## V5IC75 (Putative reticulocalbin calumenin dna supercoiling factor) in Ixodes ricinus

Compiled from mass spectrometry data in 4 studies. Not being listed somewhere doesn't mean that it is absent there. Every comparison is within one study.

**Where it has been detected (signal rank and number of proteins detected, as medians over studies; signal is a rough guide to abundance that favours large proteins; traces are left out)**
  eggs | no. 120 of 210 (1 study)
  midgut | no. 250 of 430 (1 study)

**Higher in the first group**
  two days of feeding vs unfed — midgut of Ixodes ricinus nymphs — quantified only in 2 days fed (n=3)
  3 days of feeding vs unfed — midgut of adult female Ixodes ricinus ticks — 3.6-fold (n=3)
  5 days of feeding vs unfed — midgut of adult female Ixodes ricinus ticks — 9.3-fold (n=3)
  4 days after detachment vs unfed — midgut of adult female Ixodes ricinus ticks — 13-fold (n=3)
  6 days after detachment vs unfed — midgut of adult female Ixodes ricinus ticks — 11-fold (n=3)
  11 days after detachment vs unfed — midgut of adult female Ixodes ricinus ticks — 5.3-fold (n=3)